Gamma-aminobutyric acid receptor subunit alpha-2 (Gabra2) in Mus musculus

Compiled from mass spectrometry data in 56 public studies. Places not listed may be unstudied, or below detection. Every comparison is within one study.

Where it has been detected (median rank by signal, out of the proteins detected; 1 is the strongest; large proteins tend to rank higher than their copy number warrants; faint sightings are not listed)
forebrain excitatory neurons — #1700 of 4700 (1 study)
cortical neurons — #2100 of 5400 (4 studies, 1700 to 4900)
striatum — #2300 of 6500 (5 studies, 1600 to 3100)
astrocytes — #2200 of 5500 (1 study)
cultured hippocampal neurons — #2100 of 4400 (1 study)
cerebral cortex — #2200 of 4300 (7 studies, 1600 to 4600)
hippocampus — #2600 of 5400 (18 studies, middle half 2000 to 3300)
cortex — #2600 of 5400 (2 studies, 2400 to 2900)
brain — #3600 of 7400 (9 studies, middle half 3100 to 4500)
dentate gyrus — #2900 of 4700 (1 study)
prefrontal cortex — #3400 of 5700 (2 studies, 3300 to 3400)
neural retina — #3500 of 5300 (1 study)
primary neurons — #4900 of 9200 (1 study)
retina — #4700 of 7300 (3 studies, 2700 to 5400)
hippocampal neurons — #5000 of 8000 (1 study)
thalamus — #5800 of 8800 (1 study)
liver — #6900 of 11000 (1 study)
kidney — #7200 of 11000 (1 study)

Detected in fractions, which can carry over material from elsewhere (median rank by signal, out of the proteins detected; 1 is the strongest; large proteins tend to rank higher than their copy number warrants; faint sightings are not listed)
striatum, synaptosomes — #1300 of 7800 (1 study)

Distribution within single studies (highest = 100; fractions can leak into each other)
brain 100, liver 22, kidney 19
dorsal spinal cord 100, dorsal root ganglion 19
hippocampus 100, septum 83, olfactory bulb 82, frontal cortex 68, down to cerebellum 36

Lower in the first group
hippocampus of 10-week-old male mice | CMTR1 conditional knockout (Emx1-Cre) vs wild type | 1.3-fold (n=4)

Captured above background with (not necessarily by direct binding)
biotin-poly-dG (15-mer) pull-downs from brain lysate of 16-week-old C57BL/6J mice vs biotin-poly-dA (15-mer) pull-downs from brain lysate of 16-week-old C57BL/6J mice | poly-dG pull-down vs poly-dA pull-down | 33-fold (n=2)
biotinylated proteins captured from hippocampal CA1 pyramidal neurons of mice | PSD95 intrabody-TurboID vs control TurboID, AppNL-G-F mice, 1 month | 2.3-fold (n=4)
biotinylated proteins captured from hippocampal CA1 pyramidal neurons of mice | PSD95 intrabody-TurboID vs control TurboID, wild-type mice, 6 months | 3.8-fold (n=4)
biotinylated proteins captured from hippocampal CA1 of mice | PSD95-TurboID in stratum oriens vs control TurboID | 2.5-fold (n=4)
biotinylated proteins captured from hippocampal CA1 of mice | PSD95-TurboID in stratum radiatum vs control TurboID | 3-fold (n=4)
biotinylated proteins captured from hippocampal CA1 pyramidal neurons of mice | PSD95 intrabody-TurboID vs control TurboID | 2.5-fold (n=4)
immunoprecipitates from mouse hippocampus extract | anti-α1 IP vs anti-Gria2/3 control IP | quantified only in Hc α1 IP (n=4)
immunoprecipitates from mouse hippocampus extract | anti-α5 IP vs anti-Gria2/3 control IP | quantified only in Hc α5 IP (n=4)
immunoprecipitates from mouse hippocampus extract | anti-Neuroligin 2 IP vs anti-Gria2/3 control IP | quantified only in Hc Nlgn2 IP (n=4)
immunoprecipitates from mouse olfactory bulb extract | anti-α1 IP vs anti-Gria2/3 control IP | quantified only in OB α1 IP (n=4)

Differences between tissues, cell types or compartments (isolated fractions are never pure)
Mus musculus | cerebellum vs frontal cortex | 1.9-fold lower (n=8)
Mus musculus | dorsal spinal cord vs dorsal root ganglia | 5.4-fold higher (n=6)
Mus musculus | hippocampus vs cerebral cortex | 1.7-fold higher (n=16)
Mus musculus | kidney vs brain | 5.2-fold lower (n=2)
Mus musculus | liver vs brain | 4.7-fold lower (n=2)